== Proteome of Mycobacterium smegmatis mc2155 carrying an empty expression vector (rows 1–241 of 3380) ==

Mycobacterium smegmatis is a fast-growing, non-pathogenic relative of M. tuberculosis widely used as a model for mycobacterial physiology and cell envelope biology. These cells of strain mc2155 carry an empty expression plasmid and served as the control in a study of overexpression of the PknB serine/threonine kinase. Whole-cell lysates were digested with trypsin and analysed by label-free LC-MS/MS.

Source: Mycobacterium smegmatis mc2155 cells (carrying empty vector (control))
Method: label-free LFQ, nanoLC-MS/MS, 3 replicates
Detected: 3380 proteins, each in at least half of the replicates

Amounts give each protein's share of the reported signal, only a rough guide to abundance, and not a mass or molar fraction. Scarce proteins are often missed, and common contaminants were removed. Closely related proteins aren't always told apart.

gene	name	matched_species	abundance (%)
tuf	Elongation factor Tu	Mycolicibacterium smegmatis	2.2
groEL2	Chaperonin GroEL 2	Mycolicibacterium smegmatis	2.2
glpK	Glycerol kinase	Mycolicibacterium smegmatis	1.6
MSMEI_4637	Fatty acid synthase	Mycolicibacterium smegmatis	1.3
rpoC	DNA-directed RNA polymerase subunit beta'	Mycolicibacterium smegmatis	1.3
groES	Co-chaperonin GroES	Mycolicibacterium smegmatis	0.95
fusA	Elongation factor G	Mycolicibacterium smegmatis	0.9
rpsA	Small ribosomal subunit protein bS1	Mycolicibacterium smegmatis	0.88
MSMEG_5789	Putative thiosulfate sulfurtransferase	Mycolicibacterium smegmatis	0.83
accA3	Putative biotin-dependent acetyl/propionyl-CoA (Acyl-CoA) carboxylase	Mycolicibacterium smegmatis	0.78
rpoB	DNA-directed RNA polymerase subunit beta	Mycolicibacterium smegmatis	0.76
groEL1	Chaperonin GroEL 1	Mycolicibacterium smegmatis	0.69
rplL	50S ribosomal protein L7/L12	Mycolicibacterium smegmatis	0.69
rplB	Large ribosomal subunit protein uL2	Mycolicibacterium smegmatis	0.67
tsf	Elongation factor Ts	Mycolicibacterium smegmatis	0.65
gapA	Glyceraldehyde-3-phosphate dehydrogenase	Mycolicibacterium smegmatis	0.63
ilvC	Ketol-acid reductoisomerase (NADP(+))	Mycolicibacterium smegmatis	0.61
glnA	Glutamine synthetase	Mycolicibacterium smegmatis	0.6
sucB	Dihydrolipoamide acetyltransferase component of pyruvate dehydrogenase complex	Mycolicibacterium smegmatis	0.6
icd2	Isocitrate dehydrogenase (NADP) Icd2	Mycolicibacterium smegmatis	0.59
dnaK	Chaperone protein DnaK	Mycolicibacterium smegmatis	0.59
metK	S-adenosylmethionine synthase	Mycolicibacterium smegmatis	0.57
rpoA	DNA-directed RNA polymerase subunit alpha	Mycolicibacterium smegmatis	0.54
rpsC	Small ribosomal subunit protein uS3	Mycolicibacterium smegmatis	0.54
etfA	Electron transfer flavoprotein alpha-subunit	Mycolicibacterium smegmatis	0.53
nrdE2/nrdE1	Ribonucleoside-diphosphate reductase subunit alpha 2	Mycolicibacterium smegmatis	0.51
tkt	Transketolase	Mycolicibacterium smegmatis	0.5
MSMEI_6081	Iron-containing alcohol dehydrogenase	Mycolicibacterium smegmatis	0.45
ahcY	Adenosylhomocysteinase	Mycolicibacterium smegmatis	0.45
rpsE	Small ribosomal subunit protein uS5	Mycolicibacterium smegmatis	0.44
pnp	Polyribonucleotide nucleotidyltransferase	Mycolicibacterium smegmatis	0.43
kgd	Multifunctional 2-oxoglutarate metabolism enzyme	Mycolicibacterium smegmatis	0.43
clpC1	ATP-dependent Clp protease ATP-binding subunit ClpC1	Mycolicibacterium smegmatis	0.43
atpD	ATP synthase subunit beta	Mycolicibacterium smegmatis	0.43
MSMEG_4891	Alkyl hydroperoxide reductase C	Mycolicibacterium smegmatis	0.42
pks13	Polyketide synthase PKS13	Mycolicibacterium smegmatis	0.42
etfB	Electron transfer flavoprotein beta subunit	Mycolicibacterium smegmatis	0.42
sucD	Succinate--CoA ligase	Mycolicibacterium smegmatis	0.42
atpA	ATP synthase subunit alpha	Mycolicibacterium smegmatis	0.41
acnA	Aconitate hydratase A	Mycolicibacterium smegmatis	0.41
sucC	Succinate--CoA ligase [ADP-forming] subunit beta	Mycolicibacterium smegmatis	0.4
pyk	Pyruvate kinase	Mycolicibacterium smegmatis	0.39
ppiA	Peptidyl-prolyl cis-trans isomerase	Mycolicibacterium smegmatis	0.38
rpsG	Small ribosomal subunit protein uS7	Mycolicibacterium smegmatis	0.38
rpsB	Small ribosomal subunit protein uS2	Mycolicibacterium smegmatis	0.38
fadD32	Long-chain-fatty-acid--AMP ligase FadD32	Mycolicibacterium smegmatis	0.38
MSMEI_3427	Fructose-bisphosphate aldolase	Mycolicibacterium smegmatis	0.38
rplF	Large ribosomal subunit protein uL6	Mycolicibacterium smegmatis	0.38
rplA	Large ribosomal subunit protein uL1	Mycolicibacterium smegmatis	0.38
mIHF	Integration host factor	Mycolicibacterium smegmatis	0.37
lpd	Dihydrolipoyl dehydrogenase	Mycolicibacterium smegmatis	0.36
ask	Aspartokinase	Mycolicibacterium smegmatis	0.35
rplC	Large ribosomal subunit protein uL3	Mycolicibacterium smegmatis	0.35
rplM	Large ribosomal subunit protein uL13	Mycolicibacterium smegmatis	0.35
rpsI	Small ribosomal subunit protein uS9	Mycolicibacterium smegmatis	0.35
asd	Aspartate-semialdehyde dehydrogenase	Mycolicibacterium smegmatis	0.34
hup	DNA-binding protein HupB	Mycolicibacterium smegmatis	0.34
ino1	Inositol-3-phosphate synthase	Mycolicibacterium smegmatis	0.34
infB	Translation initiation factor IF-2	Mycolicibacterium smegmatis	0.33
accD5	Propionyl-CoA carboxylase beta chain 5 AccD5	Mycolicibacterium smegmatis	0.33
rpsD	Small ribosomal subunit protein uS4	Mycolicibacterium smegmatis	0.33
eno	Enolase	Mycolicibacterium smegmatis	0.32
kasA	3-oxoacyl-(Acyl-carrier-protein) synthase 1 KasA	Mycolicibacterium smegmatis	0.32
umaA	Mycolic acid synthase UmaA	Mycolicibacterium smegmatis	0.31
fadA3	Acetyl-CoA acetyltransferase	Mycolicibacterium smegmatis	0.31
rplJ	Large ribosomal subunit protein uL10	Mycolicibacterium smegmatis	0.31
MSMEG_4920	Probable acetyl-CoA acetyltransferase	Mycolicibacterium smegmatis	0.31
aceE	Pyruvate dehydrogenase E1 component	Mycolicibacterium smegmatis	0.3
rpsS	Small ribosomal subunit protein uS19	Mycolicibacterium smegmatis	0.29
serA	D-3-phosphoglycerate dehydrogenase	Mycolicibacterium smegmatis	0.29
rpsP	Small ribosomal subunit protein bS16	Mycolicibacterium smegmatis	0.29
rplE	Large ribosomal subunit protein uL5	Mycolicibacterium smegmatis	0.29
cspA	Probable cold shock protein A	Mycolicibacterium smegmatis	0.29
rplD	Large ribosomal subunit protein uL4	Mycolicibacterium smegmatis	0.28
tpx	Thiol peroxidase	Mycolicibacterium smegmatis	0.28
dps	DNA protection during starvation protein	Mycolicibacterium smegmatis	0.28
acpM	Meromycolate extension acyl carrier protein	Mycolicibacterium smegmatis	0.28
MSMEI_0627	ABC transporter solute-binding protein	Mycolicibacterium smegmatis	0.26
rpsQ	Small ribosomal subunit protein uS17	Mycolicibacterium smegmatis	0.26
tig	Trigger factor	Mycolicibacterium smegmatis	0.26
rplS	Large ribosomal subunit protein bL19	Mycolicibacterium smegmatis	0.26
rpsM	Small ribosomal subunit protein uS13	Mycolicibacterium smegmatis	0.26
tal	Transaldolase	Mycolicibacterium smegmatis	0.26
rplQ	Large ribosomal subunit protein bL17	Mycolicibacterium smegmatis	0.25
greA	Transcription elongation factor GreA	Mycolicibacterium smegmatis	0.25
MSMEI_2034	Alcohol dehydrogenase, zinc-binding protein	Mycolicibacterium smegmatis	0.25
secA1	Protein translocase subunit SecA 1	Mycolicibacterium smegmatis	0.24
rpsH	Small ribosomal subunit protein uS8	Mycolicibacterium smegmatis	0.24
accD6	Acetyl/propionyl-CoA carboxylase (Beta subunit) AccD6	Mycolicibacterium smegmatis	0.24
rpsJ	Small ribosomal subunit protein uS10	Mycolicibacterium smegmatis	0.24
wag31	Cell wall synthesis protein Wag31	Mycolicibacterium smegmatis	0.24
rpmC	Large ribosomal subunit protein uL29	Mycolicibacterium smegmatis	0.24
rplY	50S ribosomal protein L25	Mycobacterium smegmatis	0.23
rplP	Large ribosomal subunit protein uL16	Mycolicibacterium smegmatis	0.23
ilvD	Dihydroxy-acid dehydratase	Mycolicibacterium smegmatis	0.23
MSMEI_6029	Crp/Fnr familytranscriptional regulator	Mycolicibacterium smegmatis	0.23
rplV	Large ribosomal subunit protein uL22	Mycolicibacterium smegmatis	0.22
rplU	Large ribosomal subunit protein bL21	Mycolicibacterium smegmatis	0.22
rplX	Large ribosomal subunit protein uL24	Mycolicibacterium smegmatis	0.21
rpsF	Small ribosomal subunit protein bS6	Mycolicibacterium smegmatis	0.21
MSMEG_4262	Ubiquinol-cytochrome c reductase iron-sulfur subunit	Mycolicibacterium smegmatis	0.21
fgd	F420-dependent glucose-6-phosphate dehydrogenase	Mycolicibacterium smegmatis	0.21
glcB	Malate synthase G	Mycolicibacterium smegmatis	0.2
adk	Adenylate kinase	Mycolicibacterium smegmatis	0.2
glyA	Serine hydroxymethyltransferase	Mycolicibacterium smegmatis	0.2
pgk	Phosphoglycerate kinase	Mycolicibacterium smegmatis	0.2
MSMEI_3722	UspA domain protein	Mycolicibacterium smegmatis	0.2
rplR	50S ribosomal protein L18	Mycobacterium smegmatis	0.19
mps1	Non-ribosomal peptide synthetase	Mycolicibacterium smegmatis	0.19
fumC	Fumarate hydratase class II	Mycolicibacterium smegmatis	0.19
gyrA	DNA gyrase subunit A	Mycolicibacterium smegmatis	0.19
rplK	Large ribosomal subunit protein uL11	Mycolicibacterium smegmatis	0.19
icl	Isocitrate lyase	Mycolicibacterium smegmatis	0.19
rpmA	Large ribosomal subunit protein bL27	Mycolicibacterium smegmatis	0.19
rpsK	Small ribosomal subunit protein uS11	Mycolicibacterium smegmatis	0.18
rplI	Large ribosomal subunit protein bL9	Mycolicibacterium smegmatis	0.18
MSMEI_0998	Geranylgeranyl reductase	Mycolicibacterium smegmatis	0.18
MSMEI_6263	Nucleoid-associated protein EspR	Mycolicibacterium smegmatis	0.18
mps2	Linear gramicidin synthetase subunit D	Mycolicibacterium smegmatis	0.18
gltA2	Citrate synthase	Mycolicibacterium smegmatis	0.18
rplO	50S ribosomal protein L15	Mycobacterium smegmatis	0.17
gpmA	2,3-bisphosphoglycerate-dependent phosphoglycerate mutase	Mycolicibacterium smegmatis	0.17
clpP	ATP-dependent Clp protease proteolytic subunit	Mycolicibacterium smegmatis	0.17
pckG	Phosphoenolpyruvate carboxykinase [GTP]	Mycolicibacterium smegmatis	0.17
accD4	Propionyl-CoA carboxylase beta chain 4 accD4	Mycolicibacterium smegmatis	0.17
qcrB	Ubiquinol-cytochrome C reductase QcrB	Mycolicibacterium smegmatis	0.17
MSMEI_0068	Conserved hypothetical proline and alanine rich protein	Mycolicibacterium smegmatis	0.17
rpsO	Small ribosomal subunit protein uS15	Mycolicibacterium smegmatis	0.17
MSMEI_6230	Putative esterase	Mycolicibacterium smegmatis	0.16
fabG4	3-oxoacyl-acyl-carrier protein reductase FabG4	Mycolicibacterium smegmatis	0.16
moxR	ATPase, MoxR family protein	Mycolicibacterium smegmatis	0.16
MSMEI_0227	PgPepO oligopeptidase Metallo peptidase MEROPS family M13	Mycolicibacterium smegmatis	0.16
ilvE	Branched-chain-amino-acid aminotransferase	Mycolicibacterium smegmatis	0.16
gltB	Ferredoxin-dependent glutamate synthase NADPH (Large subunit) GltB	Mycolicibacterium smegmatis	0.16
thrC	Threonine synthase	Mycolicibacterium smegmatis	0.16
MSMEG_5790	Uncharacterized protein MSMEG_5790/MSMEI_5637	Mycolicibacterium smegmatis	0.16
pgi	Glucose-6-phosphate isomerase	Mycolicibacterium smegmatis	0.15
gcvP	Glycine dehydrogenase (decarboxylating)	Mycolicibacterium smegmatis	0.15
gyrB	DNA gyrase subunit B	Mycolicibacterium smegmatis	0.15
carB	Carbamoyl-phosphate synthase large chain	Mycolicibacterium smegmatis	0.15
katG1	Catalase-peroxidase 1	Mycolicibacterium smegmatis	0.15
inhA	Enoyl-[acyl-carrier-protein] reductase [NADH]	Mycolicibacterium smegmatis	0.15
MSMEI_4583	ATPase component of ABC transporter	Mycolicibacterium smegmatis	0.15
MSMEI_2765	Putative RNA binding protein, contains S1 domain (Putative transcriptional accessory protein, RNA binding)	Mycolicibacterium smegmatis	0.15
rpsT	Small ribosomal subunit protein bS20	Mycolicibacterium smegmatis	0.15
rpsL	Small ribosomal subunit protein uS12	Mycolicibacterium smegmatis	0.15
MSMEG_6518	Uncharacterized protein MSMEG_6518/MSMEI_6344	Mycolicibacterium smegmatis	0.15
MSMEI_4573	Aminopeptidase G Metallo peptidase MEROPS family M01	Mycolicibacterium smegmatis	0.15
eis	N-acetyltransferase Eis	Mycolicibacterium smegmatis	0.15
purL	Phosphoribosylformylglycinamidine synthase subunit PurL	Mycolicibacterium smegmatis	0.14
guaB	Inosine-5-monophosphate dehydrogenase	Mycolicibacterium smegmatis	0.14
rplN	Large ribosomal subunit protein uL14	Mycolicibacterium smegmatis	0.14
metC	O-acetylhomoserine sulfhydrylase	Mycolicibacterium smegmatis	0.14
MSMEI_3044	FeS assembly protein SufD	Mycolicibacterium smegmatis	0.14
rpoD	RNA polymerase sigma factor SigA	Mycobacterium smegmatis	0.14
MSMEI_5264	MPT63-like domain-containing protein	Mycolicibacterium smegmatis	0.14
sdhA	Succinate dehydrogenase flavoprotein subunit	Mycolicibacterium smegmatis	0.14
MSMEI_1480	Response regulator receiver modulated FAD-dependent pyridine nucleotide-disulfide oxidoreductase	Mycolicibacterium smegmatis	0.14
rplW	Large ribosomal subunit protein uL23	Mycolicibacterium smegmatis	0.14
ilvB	Acetolactate synthase	Mycolicibacterium smegmatis	0.14
topA	DNA topoisomerase 1	Mycolicibacterium smegmatis	0.13
rpmJ	Large ribosomal subunit protein bL36	Mycolicibacterium smegmatis	0.13
adhC2/adhc1	NADP-dependent alcohol dehydrogenase C 2	Mycolicibacterium smegmatis	0.13
MSMEI_1019	Methyltransferase type 11	Mycolicibacterium smegmatis	0.13
tpiA	Triosephosphate isomerase	Mycolicibacterium smegmatis	0.13
dapD	2,3,4,5-tetrahydropyridine-2,6-dicarboxylate N-succinyltransferase	Mycolicibacterium smegmatis	0.13
pdxS	Pyridoxal 5'-phosphate synthase subunit PdxS	Mycolicibacterium smegmatis	0.13
kasB	3-oxoacyl-(Acyl-carrier-protein) synthase 1 KasA	Mycolicibacterium smegmatis	0.13
MSMEI_6284	6-oxohexanoate dehydrogenase, succinate-semialdehyde dehydrogenase (NADP+)	Mycolicibacterium smegmatis	0.13
argG	Argininosuccinate synthase	Mycolicibacterium smegmatis	0.13
nusG	Transcription termination/antitermination protein NusG	Mycolicibacterium smegmatis	0.13
atpFH	ATP synthase subunit b-delta	Mycolicibacterium smegmatis	0.13
glyQS	Glycine--tRNA ligase	Mycolicibacterium smegmatis	0.13
MSMEG_3247	Branched-chain amino acid ABC transporter substrate-binding protein	Mycolicibacterium smegmatis	0.13
leuS	Leucine--tRNA ligase	Mycolicibacterium smegmatis	0.13
argS	Arginine--tRNA ligase	Mycolicibacterium smegmatis	0.13
MSMEI_2629	Phage shock protein A, PspA	Mycolicibacterium smegmatis	0.13
MSMEI_4171	Iron-sulfur cluster assembly accessory protein	Mycolicibacterium smegmatis	0.12
MSMEG_5435	Putative ligase MSMEG_5435/MSMEI_5285	Mycolicibacterium smegmatis	0.12
MSMEG_0243	Haemophore haem-binding domain-containing protein	Mycolicibacterium smegmatis	0.12
fadB	Enoyl-CoA hydratase/3-hydroxyacyl-CoA dehydrogenase	Mycolicibacterium smegmatis	0.12
MSMEI_4830	Homoserine dehydrogenase	Mycolicibacterium smegmatis	0.12
thiC	Phosphomethylpyrimidine synthase	Mycolicibacterium smegmatis	0.12
pyrG	CTP synthase	Mycolicibacterium smegmatis	0.12
ftsZ	Cell division protein FtsZ	Mycolicibacterium smegmatis	0.12
pks	Polyketide synthase	Mycolicibacterium smegmatis	0.11
rpmE	Large ribosomal subunit protein bL31	Mycolicibacterium smegmatis	0.11
rpsR2	Small ribosomal subunit protein bS18B	Mycolicibacterium smegmatis	0.11
MSMEI_3045	FeS assembly ATPase SufC	Mycolicibacterium smegmatis	0.11
adoK	Carbohydrate kinase CbhK	Mycolicibacterium smegmatis	0.11
sseA	Sulfurtransferase	Mycolicibacterium smegmatis	0.11
mutA	Methylmalonyl-CoA mutase, beta subunit	Mycolicibacterium smegmatis	0.11
MSMEI_5270	UPF0409 lipoprotein	Mycolicibacterium smegmatis	0.11
typA	GTP-binding translation elongation factor TypA	Mycolicibacterium smegmatis	0.11
acsA	Acetyl-coenzyme A synthetase	Mycolicibacterium smegmatis	0.11
MSMEI_5462	GCN5-related N-acetyltransferase	Mycolicibacterium smegmatis	0.11
mqo	Probable malate:quinone oxidoreductase	Mycolicibacterium smegmatis	0.11
rmt4	Rmt4	Mycolicibacterium smegmatis	0.11
sodA	Superoxide dismutase [Mn]	Mycolicibacterium smegmatis	0.1
MSMEI_1381	FAD-dependent pyridine nucleotide-disulfide oxidoreductase	Mycolicibacterium smegmatis	0.1
MSMEI_0209	Short-chain dehydrogenase/reductase SDR	Mycolicibacterium smegmatis	0.1
MSMEI_6749	Single-stranded nucleic acid binding R3H	Mycolicibacterium smegmatis	0.1
pheT	Phenylalanine--tRNA ligase beta subunit	Mycolicibacterium smegmatis	0.1
nrdF2	Ribonucleoside-diphosphate reductase subunit beta	Mycolicibacterium smegmatis	0.1
MSMEG_2731	Uncharacterized protein MSMEG_2731/MSMEI_2664	Mycolicibacterium smegmatis	0.1
MSMEI_2387	Methylmalonate-semialdehyde dehydrogenase	Mycolicibacterium smegmatis	0.1
fadE23	Acyl-CoA dehydrogenase	Mycolicibacterium smegmatis	0.1
MSMEI_3043	FeS assembly protein SufB	Mycolicibacterium smegmatis	0.099
alaS	Alanine--tRNA ligase	Mycolicibacterium smegmatis	0.099
glfT2	Galactofuranosyltransferase GlfT2	Mycolicibacterium smegmatis	0.099
rplT	Large ribosomal subunit protein bL20	Mycolicibacterium smegmatis	0.098
MSMEI_1595	FHA domain containing protein	Mycolicibacterium smegmatis	0.098
atpG	ATP synthase gamma chain	Mycolicibacterium smegmatis	0.097
infC	Translation initiation factor IF-3	Mycolicibacterium smegmatis	0.096
MSMEI_6119	Cyclopropane fatty-acyl-phospholipid synthase	Mycolicibacterium smegmatis	0.096
MSMEI_4414	Ferredoxin-nitrite reductase	Mycolicibacterium smegmatis	0.096
MSMEI_0411	PEP phosphonomutase	Mycolicibacterium smegmatis	0.095
gatB	Aspartyl/glutamyl-tRNA(Asn/Gln) amidotransferase subunit B	Mycolicibacterium smegmatis	0.095
MSMEG_4692	Uncharacterized protein MSMEG_4692/MSMEI_4575	Mycolicibacterium smegmatis	0.095
leuC	3-isopropylmalate dehydratase large subunit	Mycolicibacterium smegmatis	0.095
ribAB	Riboflavin biosynthesis protein RibBA	Mycolicibacterium smegmatis	0.094
MSMEI_2388	Aminotransferase class-III	Mycolicibacterium smegmatis	0.094
polA	DNA polymerase I	Mycolicibacterium smegmatis	0.094
pca	Pyruvate carboxylase	Mycolicibacterium smegmatis	0.093
proS	Proline--tRNA ligase	Mycolicibacterium smegmatis	0.092
recA	Protein RecA	Mycolicibacterium smegmatis	0.092
cbs	Cystathionine beta-synthase	Mycolicibacterium smegmatis	0.092
rpmD	Large ribosomal subunit protein uL30	Mycolicibacterium smegmatis	0.092
dnaN	Beta sliding clamp	Mycolicibacterium smegmatis	0.091
MSMEI_4528	Pyruvate flavodoxin/ferredoxin oxidoreductase-like protein	Mycolicibacterium smegmatis	0.091
rne	Ribonuclease E	Mycolicibacterium smegmatis	0.09
MSMEI_6564	Oxidoreductase, aldo/keto reductase family	Mycolicibacterium smegmatis	0.089
frr	Ribosome-recycling factor	Mycolicibacterium smegmatis	0.089
aroG	Phospho-2-dehydro-3-deoxyheptonate aldolase AroG	Mycolicibacterium smegmatis	0.089
MSMEG_1076	Acid stress chaperone HdeA	Mycolicibacterium smegmatis	0.088
gcvT	Aminomethyltransferase	Mycolicibacterium smegmatis	0.088
MSMEG_1959	UPF0182 protein MSMEG_1959/MSMEI_1915	Mycolicibacterium smegmatis	0.088
carD	RNA polymerase-binding transcription factor CarD	Mycolicibacterium smegmatis	0.088
des	Acyl-acyl-carrier protein desaturase DesA1	Mycolicibacterium smegmatis	0.087
purD	Phosphoribosylamine--glycine ligase	Mycolicibacterium smegmatis	0.087
MSMEI_3027	Quinone reductase qor (NADPH:quinone reductase) (Zeta-crystallin protein)	Mycolicibacterium smegmatis	0.087

Elongation factors Tu and G, the GroEL/GroES chaperonins, RNA polymerase subunits and ribosomal proteins dominate, as expected for growing bacteria. Enzymes of mycolic acid synthesis rank high, including fatty acid synthase, the acyl-CoA carboxylase subunit AccA3, Pks13 and FadD32. Glycerol kinase is among the most abundant proteins. Values are shares of the total protein signal, not absolute amounts.